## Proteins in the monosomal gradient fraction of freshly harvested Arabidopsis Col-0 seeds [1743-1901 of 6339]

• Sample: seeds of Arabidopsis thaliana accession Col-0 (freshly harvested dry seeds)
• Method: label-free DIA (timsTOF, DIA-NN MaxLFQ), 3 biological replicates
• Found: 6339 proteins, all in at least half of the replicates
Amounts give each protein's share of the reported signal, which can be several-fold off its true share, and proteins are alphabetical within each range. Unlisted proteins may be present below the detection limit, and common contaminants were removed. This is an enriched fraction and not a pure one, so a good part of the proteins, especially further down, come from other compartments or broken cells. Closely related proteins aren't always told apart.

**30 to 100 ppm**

| gene | name | annotated in |
| --- | --- | --- |
| 2ODDC23.1 | Homoarginine-6-hydroxylase 2-ODD-C23.1 | cytoplasm and cytosol |
| AAE11/AAE20 | Butyrate--CoA ligase AAE11, peroxisomal | peroxisome |
| ABCB28 | ABC transporter B family member 28 | membrane |
| ABCC5 | ABC transporter C family member 5 | membrane |
| AGT1 | Serine--glyoxylate aminotransferase | peroxisome |
| AHA2/AHA1 | ATPase 2, plasma membrane-type | cell membrane |
| ALY1 | THO complex subunit 4A | nucleus and nucleoplasm |
| AMC4 | Metacaspase-4 | cytoplasm and cytosol |
| AMY1 | Alpha-amylase 1 | secreted and extracellular space |
| ANN1 | Annexin D1 | cytoplasm and cytosol |
| AP22.38 | G-protein coupled receptor |  |
| ARGAH1 | Arginase 1, mitochondrial | mitochondrion |
| ASE1/ASE2 | Amidophosphoribosyltransferase 1, chloroplastic | plastid and chloroplast |
| At1g07830 | Large ribosomal subunit protein uL29m |  |
| AT1G11170.1 | At1g11170/T28P6_16 |  |
| At1g23430 | Peptidase C15, pyroglutamyl peptidase I-like protein |  |
| At1g26550 | Peptidyl-prolyl cis-trans isomerase |  |
| At1g62060 | UPF0540 protein At1g62060 |  |
| AT2G04280.1 | At2g04280 |  |
| At2g20760 | Clathrin light chain 1 | cytoplasmic vesicle membrane and membrane |
| At2g25970 | F17H15.1/F17H15.1 |  |
| At2g27680 | At2g27680/F15K20.22 |  |
| At2g32040 | Folate-biopterin transporter 1, chloroplastic | plastid and chloroplast |
| At2g33845 | Expressed protein |  |
| At2g34460 | Uncharacterized protein At2g34460, chloroplastic | plastid and chloroplast |
| At2g35040 | AICARFT/IMPCHase bienzyme family protein |  |
| At3g04600 | Tryptophan--tRNA ligase, cytoplasmic | cytoplasm and cytosol |
| At3g08943 | ARM repeat superfamily protein |  |
| At3g27230 | At3g27230 |  |
| At3g48380 | Probable Ufm1-specific protease |  |
| At3g52300 | ATP synthase subunit d, mitochondrial | mitochondrion |
| At4g14100 | Uncharacterized protein At4g14100 |  |
| At4g25900 | glucose-6-phosphate 1-epimerase |  |
| At5g06120 | ARM repeat superfamily protein |  |
| At5g07340 | Calnexin homolog 2 | endoplasmic reticulum |
| At5g08180 | H/ACA ribonucleoprotein complex subunit 2-like protein | nucleus and nucleolus |
| At5g14430 | Probable methyltransferase PMT9 | Golgi |
| At5g54830 | Cytochrome b561, DM13 and DOMON domain-containing protein At5g54830 | membrane |
| BCCP2 | Biotin carboxyl carrier protein of acetyl-CoA carboxylase 2, chloroplastic | plastid and chloroplast |
| BCE2 | Lipoamide acyltransferase component of branched-chain alpha-keto acid dehydrogenase complex, mitochondrial | mitochondrion |
| BETAC-AD/BETAB-AD | Beta-adaptin-like protein C | Golgi and cytoplasmic vesicle |
| BGLU25 | Probable inactive beta-glucosidase 25 |  |
| BIG5 | Brefeldin A-inhibited guanine nucleotide-exchange protein 5 | cytoplasm and cytosol |
| BXL1 | Beta-D-xylosidase 1 | secreted and extracellular space |
| CATHB1/CATHB2 | Cathepsin B-like protease 1 |  |
| CCD4 | Probable carotenoid cleavage dioxygenase 4, chloroplastic | plastid and chloroplast |
| CCP1 | AT2G34560 protein |  |
| CLPP4 | ATP-dependent Clp protease proteolytic subunit 4, chloroplastic | plastid and chloroplast |
| CLPP6 | ATP-dependent Clp protease proteolytic subunit 6, chloroplastic | plastid and chloroplast |
| CLPT2 | ATP-dependent Clp protease ATP-binding subunit CLPT2, chloroplastic | plastid and chloroplast |
| CYOP | Probable cytosolic oligopeptidase A | cytoplasm and cytosol |
| CYP51G1 | Sterol 14-demethylase | membrane |
| CYP702A6 | Cytochrome P450, family 702, subfamily A, polypeptide 6 |  |
| CYP71B26 | Cytochrome P450 71B26 | membrane |
| CYP76C7 | Cytochrome P450 monooxygenase-like protein |  |
| CYP97B3 | Cytochrome P450 97B3, chloroplastic | plastid and chloroplast |
| DAPF | Diaminopimelate epimerase, chloroplastic | plastid and chloroplast |
| DGAT1 | Diacylglycerol O-acyltransferase 1 | plastid and chloroplast |
| DJ1D | Protein DJ-1 homolog D |  |
| DJA7 | Molecular chaperone Hsp40/DnaJ family protein |  |
| DRP1C | Phragmoplastin DRP1C | cytoplasm and cytoskeleton |
| EIF(ISO)4G1 | Eukaryotic translation initiation factor isoform 4G-1 |  |
| EIF5B1 | Eukaryotic translation initiation factor 5B |  |
| EMB1441 | Gb|AAF56406.1 |  |
| EMB2731 | ER membrane protein complex subunit 8/9 homolog |  |
| ETFQO | Electron transfer flavoprotein-ubiquinone oxidoreductase, mitochondrial | mitochondrion |
| F24M12.50 | At3g51010 |  |
| FRO1 | NADH dehydrogenase [ubiquinone] iron-sulfur protein 4, mitochondrial | mitochondrion |
| G6PD5 | Glucose-6-phosphate 1-dehydrogenase 5, cytoplasmic | cytoplasm and cytosol |
| GAMMACA2 | Gamma carbonic anhydrase 2, mitochondrial | mitochondrion |
| GDPDL3 | Glycerophosphodiester phosphodiesterase GDPDL3 | cell membrane |
| GOS12 | Golgi SNAP receptor complex member 1-2 | Golgi and endoplasmic reticulum |
| GRF7 | 14-3-3-like protein GF14 nu | nucleus and cytoplasm |
| GYRBM/GYRBC | DNA gyrase subunit B, mitochondrial | mitochondrion |
| HCAR | 7-hydroxymethyl chlorophyll a reductase, chloroplastic | plastid and chloroplast |
| HDA2 | Histone deacetylase 2 | nucleus |
| HDT2 | Histone deacetylase HDT2 | nucleus and nucleolus |
| HGL1 | Heteroglycan glucosidase 1 |  |
| HMGCL | Hydroxymethylglutaryl-CoA lyase, mitochondrial | mitochondrion |
| HON4 | At3g18035 |  |
| HON5 | At1g48620 |  |
| HOP2 | Hsp70-Hsp90 organizing protein 2 | cytoplasm and nucleus |
| HPR | Glycerate dehydrogenase HPR, peroxisomal | peroxisome |
| HRD1B | ERAD-associated E3 ubiquitin-protein ligase HRD1B | endoplasmic reticulum |
| HRU1 | AT3G03270 protein |  |
| HSK | Homoserine kinase | plastid and chloroplast |
| HSP70-2 | Heat shock 70 kDa protein 2 | cytoplasm and cytosol |
| HSP70-9 | Heat shock 70 kDa protein 9, mitochondrial | mitochondrion and cytoplasm |
| IPMS1 | 2-isopropylmalate synthase 1, chloroplastic | plastid and chloroplast |
| LACS8 | Long chain acyl-CoA synthetase 8 |  |
| LYM2 | LysM domain-containing GPI-anchored protein 2 | cell membrane |
| MBD11 | Methyl-CpG-binding domain-containing protein 11 | nucleus |
| MEC18.18 | Aha1 domain-containing protein |  |
| MET1 | Protein MET1, chloroplastic | plastid and chloroplast |
| MJJ3.7 | Signal recognition particle receptor subunit beta |  |
| MMT1 | Methionine S-methyltransferase | cytoplasm |
| MP3 | Probable steroid-binding protein 3 | nucleus |
| MPPalpha1 | Probable mitochondrial-processing peptidase subunit alpha-1, mitochondrial | mitochondrion |
| MSBP1 | Membrane steroid-binding protein 1 | cell membrane and endosome membrane |
| MUK11.15 | Nuclear transport factor 2 (NTF2) family protein |  |
| MUR3 | Xyloglucan galactosyltransferase MUR3 | Golgi |
| NAGK | Acetylglutamate kinase, chloroplastic | plastid and chloroplast |
| NDB2 | External alternative NAD(P)H-ubiquinone oxidoreductase B2, mitochondrial | mitochondrion and peroxisome |
| NFYB1 | Nuclear transcription factor Y subunit B-1 | nucleus |
| NOT1 | Transcription regulator |  |
| NRPB11 | DNA-directed RNA polymerases II, IV and V subunit 11 | nucleus |
| NTF2 | Nuclear transport factor 2 | cytoplasm and nucleus |
| OEP163 | Outer envelope pore protein 16-3, chloroplastic/mitochondrial | plastid and chloroplast |
| OOP | Organellar oligopeptidase A, chloroplastic/mitochondrial | mitochondrion and plastid |
| OST1B | Dolichyl-diphosphooligosaccharide--protein glycosyltransferase subunit 1B | endoplasmic reticulum |
| PAE12 | Pectin acetylesterase 12 | secreted and cell wall |
| PAE3 | Pectin acetylesterase 3 | secreted and cell wall |
| PAGR | Protein PECTIC ARABINOGALACTAN SYNTHESIS-RELATED | Golgi |
| PAP29 | Probable inactive purple acid phosphatase 29 | secreted |
| PBC1 | Proteasome subunit beta type-3-A | cytoplasm and nucleus |
| PER17 | Peroxidase 17 | secreted and vacuole |
| PEX11C | Peroxisomal membrane protein 11C | peroxisome |
| PHS1 | Alpha-glucan phosphorylase 1 | plastid and chloroplast |
| PIS2/PIS1 | Probable CDP-diacylglycerol--inositol 3-phosphatidyltransferase 2 | membrane |
| PLDALPHA2 | Phospholipase D alpha 2 | cytoplasm and membrane |
| PPD5 | PsbP domain-containing protein 5, chloroplastic | plastid and chloroplast |
| PSAF | Photosystem I reaction center subunit III, chloroplastic | plastid and chloroplast |
| PSBO2 | Oxygen-evolving enhancer protein 1-2, chloroplastic | plastid and chloroplast |
| PUX5 | Plant UBX domain-containing protein 5 |  |
| PXG5 | Probable peroxygenase 5 | lipid droplet and microsome membrane |
| PXN | Peroxisomal nicotinamide adenine dinucleotide carrier | glyoxysome membrane |
| RBSK | Ribokinase | plastid and chloroplast |
| RD2 | Adenine nucleotide alpha hydrolases-like superfamily protein |  |
| RICE1 | Protein RISC-INTERACTING CLEARING 3'-5' EXORIBONUCLEASE 1 | cytoplasm |
| RPN1B | 26S proteasome non-ATPase regulatory subunit 2 homolog B |  |
| RPN3B | 26S proteasome non-ATPase regulatory subunit 3 homolog B |  |
| rpoA | DNA-directed RNA polymerase subunit alpha | plastid and chloroplast |
| rps15 | Small ribosomal subunit protein uS15c | plastid and chloroplast |
| SAP130A/SAP130B | Spliceosome-associated protein 130 A | nucleus |
| SEC15B | Exocyst complex component SEC15B | cytoplasm and cytosol |
| SEC24A | Protein transport protein SEC24 A | cytoplasmic vesicle and copii-coated vesicle membrane |
| SEC8 | Exocyst complex component SEC8 | cytoplasm and cytosol |
| SGR2 | Phospholipase SGR2 | vacuole |
| SIR | Assimilatory sulfite reductase (ferredoxin), chloroplastic | plastid and chloroplast |
| SRK2A/SRK2D/SRK2I/… | Serine/threonine-protein kinase SRK2A |  |
| SSU1 | 3-isopropylmalate dehydratase small subunit 1 | plastid and chloroplast |
| SUC2 | Sucrose transport protein SUC2 | cell membrane |
| SUMO1/SUMO2 | Small ubiquitin-related modifier 1 | nucleus and cytoplasm |
| SWO1 | Protein SWOLLEN 1 | nucleus |
| T12C14_60 | Carbohydrate-binding-like fold |  |
| TIC20-II | Protein TIC 20-II, chloroplastic | plastid and chloroplast |
| TMN10 | Transmembrane 9 superfamily member 10 | endosome membrane and Golgi |
| TOC34 | Translocase of chloroplast 34, chloroplastic | plastid and chloroplast |
| TPS7 | Probable alpha,alpha-trehalose-phosphate synthase [UDP-forming] 7 |  |
| UBP1C/UBP1B/UBP1A | Oligouridylate-binding protein 1C | nucleus |
| UEV1D | Ubiquitin-conjugating enzyme E2 variant 1D |  |
| UFD1 |  |  |
| UGT74F2 | UDP-glycosyltransferase 74F2 |  |
| USP | UDP-sugar pyrophosphorylase |  |
| VAMP714 | Vesicle-associated membrane protein 714 | Golgi |
| VTC4 | Inositol-phosphate phosphatase |  |
| WPP2 | WPP domain-containing protein 2 | nucleus and cytoplasm |
| XXT2/XXT1 | Xyloglucan 6-xylosyltransferase 2 | Golgi |
| YMF19 | ATP synthase protein YMF19 | mitochondrion |